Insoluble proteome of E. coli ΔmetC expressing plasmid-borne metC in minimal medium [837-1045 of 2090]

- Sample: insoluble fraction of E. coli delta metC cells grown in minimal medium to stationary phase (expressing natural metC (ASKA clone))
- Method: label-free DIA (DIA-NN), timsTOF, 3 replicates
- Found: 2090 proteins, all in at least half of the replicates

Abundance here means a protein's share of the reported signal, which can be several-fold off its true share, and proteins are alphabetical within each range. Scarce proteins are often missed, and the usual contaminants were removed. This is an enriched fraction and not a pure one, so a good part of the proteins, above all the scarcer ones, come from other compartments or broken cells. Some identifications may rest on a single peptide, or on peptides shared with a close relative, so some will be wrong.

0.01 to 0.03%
{"gene": "allR", "description": "HTH-type transcriptional repressor AllR", "annotated_in": ""}
{"gene": "amiA", "description": "N-acetylmuramoyl-L-alanine amidase AmiA", "annotated_in": "periplasm"}
{"gene": "amn", "description": "AMP nucleosidase", "annotated_in": ""}
{"gene": "ampC", "description": "Beta-lactamase", "annotated_in": "periplasm"}
{"gene": "araG", "description": "Arabinose import ATP-binding protein AraG", "annotated_in": "cell inner membrane"}
{"gene": "argP", "description": "HTH-type transcriptional regulator ArgP", "annotated_in": ""}
{"gene": "argS", "description": "Arginine--tRNA ligase", "annotated_in": "cytoplasm"}
{"gene": "asnA", "description": "Aspartate--ammonia ligase", "annotated_in": "cytoplasm"}
{"gene": "asnB", "description": "Asparagine synthetase B [glutamine-hydrolyzing]", "annotated_in": ""}
{"gene": "bfr", "description": "Bacterioferritin", "annotated_in": ""}
{"gene": "bioD1", "description": "ATP-dependent dethiobiotin synthetase BioD 1", "annotated_in": "cytoplasm"}
{"gene": "cbpA", "description": "Curved DNA-binding protein", "annotated_in": "cytoplasm and nucleoid"}
{"gene": "coaA", "description": "Pantothenate kinase", "annotated_in": "cytoplasm"}
{"gene": "cobB", "description": "NAD-dependent protein deacylase", "annotated_in": "cytoplasm"}
{"gene": "corC", "description": "Magnesium and cobalt efflux protein CorC", "annotated_in": ""}
{"gene": "cpxA", "description": "Sensor histidine kinase CpxA", "annotated_in": "cell inner membrane"}
{"gene": "cra", "description": "Catabolite repressor/activator", "annotated_in": ""}
{"gene": "cusC", "description": "Cation efflux system protein CusC", "annotated_in": "cell outer membrane"}
{"gene": "cusF", "description": "Cation efflux system protein CusF", "annotated_in": "periplasm"}
{"gene": "cydB", "description": "Cytochrome bd-I ubiquinol oxidase subunit 2", "annotated_in": "cell inner membrane"}
{"gene": "cydC", "description": "Glutathione/L-cysteine transport system ATP-binding/permease protein CydC", "annotated_in": "cell inner membrane"}
{"gene": "cysB", "description": "HTH-type transcriptional regulator CysB", "annotated_in": "cytoplasm"}
{"gene": "cysC", "description": "Adenylyl-sulfate kinase", "annotated_in": ""}
{"gene": "cysN", "description": "Sulfate adenylyltransferase subunit 1", "annotated_in": ""}
{"gene": "cysQ", "description": "3'(2'),5'-bisphosphate nucleotidase CysQ", "annotated_in": "cell inner membrane"}
{"gene": "cysS", "description": "Cysteine--tRNA ligase", "annotated_in": "cytoplasm"}
{"gene": "dadA", "description": "D-amino acid dehydrogenase", "annotated_in": "cell inner membrane"}
{"gene": "dapB", "description": "4-hydroxy-tetrahydrodipicolinate reductase", "annotated_in": "cytoplasm"}
{"gene": "darP", "description": "Dual-action ribosomal maturation protein DarP", "annotated_in": "cytoplasm"}
{"gene": "dcd", "description": "dCTP deaminase", "annotated_in": ""}
{"gene": "dcuA", "description": "C4-dicarboxylate transporter DcuA", "annotated_in": "cell inner membrane"}
{"gene": "dcyD", "description": "D-cysteine desulfhydrase", "annotated_in": ""}
{"gene": "ddlA", "description": "D-alanine--D-alanine ligase A", "annotated_in": "cytoplasm"}
{"gene": "ddlB", "description": "D-alanine--D-alanine ligase B", "annotated_in": "cytoplasm"}
{"gene": "degS", "description": "Serine endoprotease DegS", "annotated_in": "cell inner membrane"}
{"gene": "deoB", "description": "Phosphopentomutase", "annotated_in": "cytoplasm"}
{"gene": "der", "description": "GTPase Der", "annotated_in": ""}
{"gene": "dicA", "description": "HTH-type transcriptional regulator DicA", "annotated_in": ""}
{"gene": "dkgA", "description": "Methylglyoxal reductase DkgA", "annotated_in": "cytoplasm"}
{"gene": "dmsA", "description": "Dimethyl sulfoxide reductase DmsA", "annotated_in": "cell membrane"}
{"gene": "dsbG", "description": "Thiol:disulfide interchange protein DsbG", "annotated_in": "periplasm"}
{"gene": "dtd", "description": "D-aminoacyl-tRNA deacylase", "annotated_in": "cytoplasm"}
{"gene": "dxs", "description": "1-deoxy-D-xylulose-5-phosphate synthase", "annotated_in": ""}
{"gene": "eco", "description": "Ecotin", "annotated_in": "periplasm"}
{"gene": "efeB", "description": "Deferrochelatase", "annotated_in": "periplasm"}
{"gene": "entH", "description": "Proofreading thioesterase EntH", "annotated_in": "cytoplasm"}
{"gene": "erfK", "description": "Probable L,D-transpeptidase ErfK/SrfK", "annotated_in": "periplasm"}
{"gene": "exbB", "description": "Biopolymer transport protein ExbB", "annotated_in": "cell inner membrane"}
{"gene": "fbp", "description": "Fructose-1,6-bisphosphatase class 1", "annotated_in": "cytoplasm"}
{"gene": "fecR", "description": "Ferric citrate uptake sigma factor regulator FecR", "annotated_in": "cell inner membrane"}
{"gene": "ffh", "description": "Signal recognition particle protein", "annotated_in": "cytoplasm"}
{"gene": "fhuC", "description": "Iron(3+)-hydroxamate import ATP-binding protein FhuC", "annotated_in": "cell inner membrane"}
{"gene": "flgK", "description": "Flagellar hook-associated protein 1", "annotated_in": "secreted and bacterial flagellum"}
{"gene": "fliG", "description": "Flagellar motor switch protein FliG", "annotated_in": "cell inner membrane and bacterial flagellum basal body"}
{"gene": "fliN", "description": "Flagellar motor switch protein FliN", "annotated_in": "cell inner membrane and bacterial flagellum basal body"}
{"gene": "fmt", "description": "Methionyl-tRNA formyltransferase", "annotated_in": ""}
{"gene": "folP", "description": "Dihydropteroate synthase", "annotated_in": ""}
{"gene": "fre", "description": "NAD(P)H-flavin reductase", "annotated_in": ""}
{"gene": "frmR", "description": "Transcriptional repressor FrmR", "annotated_in": "cytoplasm"}
{"gene": "ftsA", "description": "Cell division protein FtsA", "annotated_in": "cell inner membrane"}
{"gene": "ftsQ", "description": "Cell division protein FtsQ", "annotated_in": "cell inner membrane"}
{"gene": "gcvT", "description": "Aminomethyltransferase", "annotated_in": ""}
{"gene": "gloC", "description": "Hydroxyacylglutathione hydrolase GloC", "annotated_in": ""}
{"gene": "glrK", "description": "Sensor histidine kinase GlrK", "annotated_in": "cell inner membrane"}
{"gene": "gltB", "description": "Glutamate synthase [NADPH] large chain", "annotated_in": ""}
{"gene": "gltL", "description": "Glutamate/aspartate import ATP-binding protein GltL", "annotated_in": "cell inner membrane"}
{"gene": "gsiA", "description": "Glutathione import ATP-binding protein GsiA", "annotated_in": "cell inner membrane"}
{"gene": "hcxB", "description": "Hydroxycarboxylate dehydrogenase B", "annotated_in": ""}
{"gene": "hda", "description": "DnaA regulatory inactivator Hda", "annotated_in": "cell inner membrane"}
{"gene": "hemC", "description": "Porphobilinogen deaminase", "annotated_in": ""}
{"gene": "hflD", "description": "High frequency lysogenization protein HflD", "annotated_in": "cytoplasm and cell inner membrane"}
{"gene": "hisP", "description": "Histidine/lysine/arginine/ornithine transport ATP-binding protein HisP", "annotated_in": "cell inner membrane"}
{"gene": "hisS", "description": "Histidine--tRNA ligase", "annotated_in": "cytoplasm"}
{"gene": "hpt", "description": "Hypoxanthine phosphoribosyltransferase", "annotated_in": "cytoplasm"}
{"gene": "hslO", "description": "33 kDa chaperonin", "annotated_in": "cytoplasm"}
{"gene": "hxpB", "description": "Hexitol phosphatase B", "annotated_in": ""}
{"gene": "iaaA", "description": "Isoaspartyl peptidase", "annotated_in": ""}
{"gene": "ileS", "description": "Isoleucine--tRNA ligase", "annotated_in": "cytoplasm"}
{"gene": "ilvB", "description": "Acetolactate synthase isozyme 1 large subunit", "annotated_in": ""}
{"gene": "ilvI", "description": "Acetolactate synthase isozyme 3 large subunit", "annotated_in": ""}
{"gene": "ispG", "description": "4-hydroxy-3-methylbut-2-en-1-yl diphosphate synthase (flavodoxin)", "annotated_in": ""}
{"gene": "kdgR", "description": "HTH-type transcriptional regulator KdgR", "annotated_in": "cytoplasm"}
{"gene": "leuS", "description": "Leucine--tRNA ligase", "annotated_in": "cytoplasm"}
{"gene": "lptC", "description": "Lipopolysaccharide export system protein LptC", "annotated_in": "cell inner membrane"}
{"gene": "lpxD", "description": "UDP-3-O-(3-hydroxymyristoyl)glucosamine N-acyltransferase", "annotated_in": ""}
{"gene": "lpxM", "description": "Lipid A biosynthesis myristoyltransferase", "annotated_in": "cell inner membrane"}
{"gene": "lysC", "description": "Lysine-sensitive aspartokinase 3", "annotated_in": ""}
{"gene": "macA", "description": "Macrolide export protein MacA", "annotated_in": "cell inner membrane"}
{"gene": "maeB", "description": "NADP-dependent malic enzyme", "annotated_in": ""}
{"gene": "manY", "description": "PTS system mannose-specific EIIC component", "annotated_in": "cell inner membrane"}
{"gene": "mdoB", "description": "Phosphoglycerol transferase I", "annotated_in": "cell inner membrane"}
{"gene": "menB", "description": "1,4-dihydroxy-2-naphthoyl-CoA synthase", "annotated_in": ""}
{"gene": "menI", "description": "1,4-dihydroxy-2-naphthoyl-CoA hydrolase", "annotated_in": ""}
{"gene": "metB", "description": "Cystathionine gamma-synthase", "annotated_in": "cytoplasm"}
{"gene": "mgsA", "description": "Methylglyoxal synthase", "annotated_in": "cytoplasm"}
{"gene": "miaB", "description": "tRNA-2-methylthio-N(6)-dimethylallyladenosine synthase", "annotated_in": "cytoplasm"}
{"gene": "mraY", "description": "Phospho-N-acetylmuramoyl-pentapeptide-transferase", "annotated_in": "cell inner membrane"}
{"gene": "mrdA", "description": "Peptidoglycan D,D-transpeptidase MrdA", "annotated_in": "cell inner membrane"}
{"gene": "msrB", "description": "Peptide methionine sulfoxide reductase MsrB", "annotated_in": ""}
{"gene": "mug", "description": "G/U mismatch-specific DNA glycosylase", "annotated_in": "cytoplasm"}
{"gene": "murA", "description": "UDP-N-acetylglucosamine 1-carboxyvinyltransferase", "annotated_in": "cytoplasm"}
{"gene": "murD", "description": "UDP-N-acetylmuramoylalanine--D-glutamate ligase", "annotated_in": "cytoplasm"}
{"gene": "nagD", "description": "Ribonucleotide monophosphatase NagD", "annotated_in": ""}
{"gene": "nagZ", "description": "Beta-hexosaminidase", "annotated_in": "cytoplasm"}
{"gene": "nrdA", "description": "Ribonucleoside-diphosphate reductase 1 subunit alpha", "annotated_in": ""}
{"gene": "nrdB", "description": "Ribonucleoside-diphosphate reductase 1 subunit beta", "annotated_in": ""}
{"gene": "nrdE", "description": "Ribonucleoside-diphosphate reductase 2 subunit alpha", "annotated_in": ""}
{"gene": "oppD", "description": "Oligopeptide transport ATP-binding protein OppD", "annotated_in": "cell inner membrane"}
{"gene": "oxyR", "description": "DNA-binding transcriptional dual regulator OxyR", "annotated_in": ""}
{"gene": "panD", "description": "Aspartate 1-decarboxylase", "annotated_in": "cytoplasm"}
{"gene": "pbpG", "description": "D-alanyl-D-alanine endopeptidase", "annotated_in": "periplasm"}
{"gene": "pepT", "description": "Peptidase T", "annotated_in": "cytoplasm"}
{"gene": "pgsA", "description": "CDP-diacylglycerol--glycerol-3-phosphate 3-phosphatidyltransferase", "annotated_in": "cell inner membrane"}
{"gene": "phoQ", "description": "Sensor protein PhoQ", "annotated_in": "cell inner membrane"}
{"gene": "pmbA", "description": "Metalloprotease PmbA", "annotated_in": "cytoplasm"}
{"gene": "pncC", "description": "Nicotinamide-nucleotide amidohydrolase PncC", "annotated_in": ""}
{"gene": "polA", "description": "DNA polymerase I", "annotated_in": ""}
{"gene": "prmB", "description": "Ribosomal protein uL3 glutamine methyltransferase", "annotated_in": ""}
{"gene": "proP", "description": "Proline/betaine transporter", "annotated_in": "cell inner membrane"}
{"gene": "pth", "description": "Peptidyl-tRNA hydrolase", "annotated_in": "cytoplasm"}
{"gene": "purB", "description": "Adenylosuccinate lyase", "annotated_in": ""}
{"gene": "purL", "description": "Phosphoribosylformylglycinamidine synthase", "annotated_in": "cytoplasm"}
{"gene": "pyrH", "description": "Uridylate kinase", "annotated_in": "cytoplasm"}
{"gene": "qmcA", "description": "Protein QmcA", "annotated_in": "cell inner membrane"}
{"gene": "rbbA", "description": "Ribosome-associated ATPase", "annotated_in": "cell inner membrane"}
{"gene": "rcsC", "description": "Sensor histidine kinase RcsC", "annotated_in": "cell inner membrane"}
{"gene": "rdgB", "description": "dITP/XTP pyrophosphatase", "annotated_in": ""}
{"gene": "rdgC", "description": "Recombination-associated protein RdgC", "annotated_in": "cytoplasm and nucleoid"}
{"gene": "ribA", "description": "GTP cyclohydrolase-2", "annotated_in": ""}
{"gene": "rimJ", "description": "[Ribosomal protein uS5]-alanine N-acetyltransferase", "annotated_in": "cytoplasm"}
{"gene": "rlmH", "description": "Ribosomal RNA large subunit methyltransferase H", "annotated_in": "cytoplasm"}
{"gene": "rlmI", "description": "Ribosomal RNA large subunit methyltransferase I", "annotated_in": "cytoplasm"}
{"gene": "rlmM", "description": "Ribosomal RNA large subunit methyltransferase M", "annotated_in": "cytoplasm"}
{"gene": "rluC", "description": "Ribosomal large subunit pseudouridine synthase C", "annotated_in": ""}
{"gene": "rof", "description": "Protein rof", "annotated_in": ""}
{"gene": "roxA", "description": "Ribosomal protein uL16 3-hydroxylase", "annotated_in": ""}
{"gene": "rsd", "description": "Regulator of sigma D", "annotated_in": "cytoplasm"}
{"gene": "rsfS", "description": "Ribosomal silencing factor RsfS", "annotated_in": "cytoplasm"}
{"gene": "sapA", "description": "Probable ABC transporter periplasmic-binding protein SapA", "annotated_in": "periplasm"}
{"gene": "sixA", "description": "Phosphohistidine phosphatase SixA", "annotated_in": ""}
{"gene": "slyX", "description": "Protein SlyX", "annotated_in": ""}
{"gene": "solA", "description": "N-methyl-L-tryptophan oxidase", "annotated_in": ""}
{"gene": "speB", "description": "Agmatinase", "annotated_in": ""}
{"gene": "sra", "description": "Stationary-phase-induced ribosome-associated protein", "annotated_in": "cytoplasm"}
{"gene": "sseA", "description": "3-mercaptopyruvate sulfurtransferase", "annotated_in": "cytoplasm"}
{"gene": "sufA", "description": "Iron-sulfur cluster assembly protein SufA", "annotated_in": ""}
{"gene": "tar", "description": "Methyl-accepting chemotaxis protein II", "annotated_in": "cell inner membrane"}
{"gene": "tas", "description": "Protein tas", "annotated_in": ""}
{"gene": "tatB", "description": "Sec-independent protein translocase protein TatB", "annotated_in": "cell inner membrane"}
{"gene": "tdk", "description": "Thymidine kinase", "annotated_in": "cytoplasm"}
{"gene": "tehB", "description": "Tellurite methyltransferase", "annotated_in": "cytoplasm"}
{"gene": "tesB", "description": "Acyl-CoA thioesterase 2", "annotated_in": ""}
{"gene": "thyA", "description": "Thymidylate synthase", "annotated_in": "cytoplasm"}
{"gene": "tldD", "description": "Metalloprotease TldD", "annotated_in": ""}
{"gene": "tolA", "description": "Tol-Pal system protein TolA", "annotated_in": "cell inner membrane"}
{"gene": "tolQ", "description": "Tol-Pal system protein TolQ", "annotated_in": "cell inner membrane"}
{"gene": "topA", "description": "DNA topoisomerase 1", "annotated_in": ""}
{"gene": "trmB", "description": "tRNA (guanine-N(7)-)-methyltransferase", "annotated_in": ""}
{"gene": "trpR", "description": "Trp operon repressor", "annotated_in": "cytoplasm"}
{"gene": "tsaE", "description": "tRNA threonylcarbamoyladenosine biosynthesis protein TsaE", "annotated_in": "cytoplasm"}
{"gene": "udk", "description": "Uridine kinase", "annotated_in": "cytoplasm"}
{"gene": "usg", "description": "USG-1 protein", "annotated_in": ""}
{"gene": "uvrY", "description": "Response regulator UvrY", "annotated_in": "cytoplasm"}
{"gene": "yafK", "description": "Putative L,D-transpeptidase YafK", "annotated_in": ""}
{"gene": "yahK", "description": "Aldehyde reductase YahK", "annotated_in": ""}
{"gene": "yajL", "description": "Protein/nucleic acid deglycase 3", "annotated_in": ""}
{"gene": "ybcJ", "description": "Putative RNA-binding protein YbcJ", "annotated_in": ""}
{"gene": "ybdG", "description": "Mechanosensing system component YbdG", "annotated_in": "cell inner membrane"}
{"gene": "ybiT", "description": "Probable ATP-binding protein YbiT", "annotated_in": ""}
{"gene": "yceB", "description": "Uncharacterized lipoprotein YceB", "annotated_in": "cell membrane"}
{"gene": "yceF", "description": "7-methyl-GTP pyrophosphatase", "annotated_in": "cytoplasm"}
{"gene": "ycgM", "description": "Oxaloacetate tautomerase YcgM", "annotated_in": ""}
{"gene": "yciN", "description": "Protein YciN", "annotated_in": ""}
{"gene": "yciT", "description": "Uncharacterized HTH-type transcriptional regulator YciT", "annotated_in": ""}
{"gene": "ydbL", "description": "Probable chaperone-like protein YdbL", "annotated_in": "periplasm"}
{"gene": "yddB", "description": "Uncharacterized protein YddB", "annotated_in": "cell outer membrane"}
{"gene": "ydgD", "description": "Uncharacterized serine protease YdgD", "annotated_in": ""}
{"gene": "ydiE", "description": "Uncharacterized protein YdiE", "annotated_in": ""}
{"gene": "ydiY", "description": "Uncharacterized protein YdiY", "annotated_in": ""}
{"gene": "yeaO", "description": "Uncharacterized protein YeaO", "annotated_in": ""}
{"gene": "yebC", "description": "Probable transcriptional regulatory protein YebC", "annotated_in": "cytoplasm"}
{"gene": "yecJ", "description": "Uncharacterized protein YecJ", "annotated_in": ""}
{"gene": "yedE", "description": "Probable transporter YedE", "annotated_in": "cell inner membrane"}
{"gene": "yeeN", "description": "Probable transcriptional regulatory protein YeeN", "annotated_in": "cytoplasm"}
{"gene": "yehZ", "description": "Glycine betaine-binding protein YehZ", "annotated_in": "periplasm"}
{"gene": "yejA", "description": "Uncharacterized protein YejA", "annotated_in": ""}
{"gene": "yejL", "description": "UPF0352 protein YejL", "annotated_in": ""}
{"gene": "yfcH", "description": "Epimerase family protein YfcH", "annotated_in": ""}
{"gene": "yfcL", "description": "Uncharacterized protein YfcL", "annotated_in": ""}
{"gene": "yfeX", "description": "Dye-decolorizing peroxidase YfeX", "annotated_in": "cytoplasm"}
{"gene": "yffR", "description": "Uncharacterized protein YffR", "annotated_in": ""}
{"gene": "yfiB", "description": "Putative lipoprotein YfiB", "annotated_in": "cell membrane"}
{"gene": "yhbS", "description": "Uncharacterized N-acetyltransferase YhbS", "annotated_in": ""}
{"gene": "yibF", "description": "Uncharacterized GST-like protein YibF", "annotated_in": ""}
{"gene": "yihI", "description": "Der GTPase-activating protein YihI", "annotated_in": ""}
{"gene": "yjdC", "description": "HTH-type transcriptional regulator YjdC", "annotated_in": ""}
{"gene": "yjdM", "description": "Protein YjdM", "annotated_in": ""}
{"gene": "yjgM", "description": "Uncharacterized N-acetyltransferase YjgM", "annotated_in": ""}
{"gene": "ynjB", "description": "Protein YnjB", "annotated_in": ""}
{"gene": "ynjH", "description": "Uncharacterized protein YnjH", "annotated_in": ""}
{"gene": "yobA", "description": "Protein YobA", "annotated_in": "periplasm"}
{"gene": "yojI", "description": "ABC transporter ATP-binding/permease protein YojI", "annotated_in": "cell inner membrane"}
{"gene": "ypfJ", "description": "Uncharacterized protein YpfJ", "annotated_in": "membrane"}
{"gene": "yqfB", "description": "N(4)-acetylcytidine amidohydrolase", "annotated_in": ""}
{"gene": "yqhD", "description": "NADPH-dependent aldehyde reductase YqhD", "annotated_in": ""}
{"gene": "yqjI", "description": "Transcriptional regulator YqjI", "annotated_in": ""}
{"gene": "yrdA", "description": "Protein YrdA", "annotated_in": ""}
{"gene": "ytfQ", "description": "Galactofuranose-binding protein YtfQ", "annotated_in": "periplasm"}
{"gene": "zipA", "description": "Cell division protein ZipA", "annotated_in": "cell inner membrane"}